Title: Saccharomyces cerevisiae CAF120 – CCR4-NOT transcriptional complex subunit CAF120

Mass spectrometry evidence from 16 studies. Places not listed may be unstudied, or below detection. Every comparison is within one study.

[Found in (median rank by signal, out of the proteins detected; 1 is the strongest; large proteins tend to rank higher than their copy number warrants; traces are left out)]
cultured cells: rank 3000 of 4400 (5 studies, 2500 to 4000)

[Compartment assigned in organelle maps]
nucleus: yeast cells

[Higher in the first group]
whole cells of Saccharomyces cerevisiae strain BY4741; oleate vs glucose as carbon source: 1.9× (n=4)

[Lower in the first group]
Saccharomyces cerevisiae cells; 42 °C for 60 min vs 25 °C, wild type: 2.7× (n=3)
clarified lysate of Saccharomyces cerevisiae BY4742 cells from log-phase culture; desiccated and rehydrated soluble fraction vs total lysate: 2.2× (n=3)

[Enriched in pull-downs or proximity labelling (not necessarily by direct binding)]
anti-GFP pull-downs from phosphate-starved (8 h) Saccharomyces cerevisiae cells; Atg1-3GFP pull-down in atg11 deletion cells vs GFP alone: quantified only in Atg1-GFP in atg11 deletion (n=4)
streptavidin pull-downs from biotin-labelled Saccharomyces cerevisiae cells treated with rapamycin (200 ng/ml, 30 min); TurboID-V5-Rts3 vs TurboID-V5-Envy: 2.1× (n=3)

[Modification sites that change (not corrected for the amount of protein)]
S463 phosphorylation (P53836): Saccharomyces cerevisiae wild-type cells grown in synthetic dextrose complete medium; nitrogen starvation vs exponential growth, wild type: 1.6× higher (n=6)
S467 phosphorylation (P53836): Saccharomyces cerevisiae wild-type cells grown in synthetic dextrose complete medium; nitrogen starvation vs exponential growth, wild type: 2.4× higher (n=6)
S481 phosphorylation (P53836): Saccharomyces cerevisiae wild-type cells grown in synthetic dextrose complete medium; nitrogen starvation vs exponential growth, wild type: 1.8× lower (n=6)
S492 phosphorylation (P53836): Saccharomyces cerevisiae wild-type cells grown in synthetic dextrose complete medium; nitrogen starvation vs exponential growth, wild type: 1.6× lower (n=6)
S494 phosphorylation (P53836): Saccharomyces cerevisiae cells grown in SD medium; 8 days of starvation vs exponential growth, both untreated: 2.1× lower (n=3)
S5 phosphorylation (P53836): Saccharomyces cerevisiae cells grown in synthetic dextrose complete medium; rim15 deletion vs wild type, both treated with rapamycin for 1 h: 4.3× lower (n=3)
S503 phosphorylation (P53836): Saccharomyces cerevisiae cells grown in SD medium; 8 days of starvation vs exponential growth, both untreated: 5.8× lower (n=3)
S503 phosphorylation (P53836): Saccharomyces cerevisiae BY4741 cells; starvation vs exponential growth: 7.7× lower (n=2)
S505 phosphorylation (P53836): Saccharomyces cerevisiae wild-type cells grown in synthetic dextrose complete medium; nitrogen starvation vs exponential growth, wild type: 3.2× lower (n=6)
S510 phosphorylation (P53836): Saccharomyces cerevisiae cells grown in SD medium; 8 days of starvation vs exponential growth, both untreated: quantified only in day 8 untreated (n=3)
S518 phosphorylation (P53836): Saccharomyces cerevisiae wild-type cells grown in synthetic dextrose complete medium; nitrogen starvation vs exponential growth, wild type: 1.7× lower (n=6)
S518 phosphorylation (P53836): Saccharomyces cerevisiae BY4741 cells; starvation vs exponential growth: 7.7× lower (n=2)
S529 phosphorylation (P53836): Saccharomyces cerevisiae wild-type cells grown in synthetic dextrose complete medium; nitrogen starvation vs exponential growth, wild type: 2.4× lower (n=6)
S538 phosphorylation (P53836): W303 Saccharomyces cerevisiae cells synchronized in G1 with alpha factor and released; nocodazole mitotic arrest (90 min) vs early S-phase (30 min) after release from G1: 1.3× higher (n=3)
S552 phosphorylation (P53836): Saccharomyces cerevisiae wild-type cells grown in synthetic dextrose complete medium; nitrogen starvation vs exponential growth, wild type: 3.7× lower (n=6)
S595 phosphorylation (P53836): Saccharomyces cerevisiae wild-type cells grown in synthetic dextrose complete medium; nitrogen starvation vs exponential growth, wild type: 2.9× lower (n=6)
S628 phosphorylation (P53836): Saccharomyces cerevisiae wild-type cells grown in synthetic dextrose complete medium; nitrogen starvation vs exponential growth, wild type: 1.8× lower (n=6)
S634 and/or S637 phosphorylation (P53836): Saccharomyces cerevisiae cells grown in synthetic dextrose complete medium; rapamycin for 1 h vs untreated, in npr1 deletion cells: 1.6× lower (n=3)
S634 and/or S637 and/or S640 phosphorylation (P53836): Saccharomyces cerevisiae wild-type cells grown in synthetic dextrose complete medium; nitrogen starvation vs exponential growth, wild type: 5.5× lower (n=6)
S660 phosphorylation (P53836): Saccharomyces cerevisiae wild-type cells grown in synthetic dextrose complete medium; nitrogen starvation vs exponential growth, wild type: 1.6× lower (n=6)
S675 phosphorylation (P53836): Saccharomyces cerevisiae BY4741 cells; starvation vs exponential growth: 6.5× lower (n=2)
S718 and/or S721 phosphorylation (P53836): Saccharomyces cerevisiae wild-type cells grown in synthetic dextrose complete medium; nitrogen starvation vs exponential growth, wild type: 2.4× lower (n=6)
S812 phosphorylation (P53836): Saccharomyces cerevisiae BY4741 cells; starvation vs exponential growth: 4.4× lower (n=2)
S845 phosphorylation (P53836): Saccharomyces cerevisiae wild-type cells grown in synthetic dextrose complete medium; nitrogen starvation vs exponential growth, wild type: 3.3× lower (n=6)
S871 phosphorylation (P53836): Saccharomyces cerevisiae BY4741 cells; starvation vs exponential growth: quantified only in Exponential (n=2)
S881 phosphorylation (P53836): Saccharomyces cerevisiae wild-type cells grown in synthetic dextrose complete medium; nitrogen starvation vs exponential growth, wild type: 2.1× lower (n=6)
S907 phosphorylation (P53836): Saccharomyces cerevisiae wild-type cells grown in synthetic dextrose complete medium; nitrogen starvation vs exponential growth, wild type: 3.6× lower (n=6)
T577 phosphorylation (P53836): Saccharomyces cerevisiae BY4741 cells; starvation vs exponential growth: 2.2× higher (n=2)
T772 phosphorylation (P53836): Saccharomyces cerevisiae wild-type cells grown in synthetic dextrose complete medium; nitrogen starvation vs exponential growth, wild type: 2.3× lower (n=6)